Title: PA3329 Phthiocerol/phthiodiolone dimycocerosyl transferase, Pseudomonas aeruginosa [Q9HYR6]

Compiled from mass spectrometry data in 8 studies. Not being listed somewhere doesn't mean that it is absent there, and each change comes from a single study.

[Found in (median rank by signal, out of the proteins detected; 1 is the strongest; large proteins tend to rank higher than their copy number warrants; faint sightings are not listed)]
cultured cells: #770 of 3500 (6 studies, 320 to 1700)
cultured cells (Pseudomonas aeruginosa with Pseudomonas phage phiKZ): #1200 of 3300 (1 study)
cultured cells (Pseudomonas aeruginosa with Pseudomonas phage WCHPA-P1): #2100 of 3400 (1 study)

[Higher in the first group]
piperacillin (4 h) vs untreated 4 h control — Pseudomonas aeruginosa clinical isolate LESB58 grown in cation-adjusted Mueller-Hinton broth — 1.7× (n=4)

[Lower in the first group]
oxaborole-resistant mutant 5 vs wild type — Pseudomonas aeruginosa cultured in LB medium to early stationary phase — 1.7× (n=4)
oxaborole-resistant mutant 7 vs wild type — Pseudomonas aeruginosa cultured in LB medium to early stationary phase — 1.7× (n=4)
oxaborole-resistant mutant 10 vs wild type — Pseudomonas aeruginosa cultured in LB medium to early stationary phase — 2.4× (n=4)
oxaborole-resistant mutant 11 vs wild type — Pseudomonas aeruginosa cultured in LB medium to early stationary phase — 3.9× (n=4)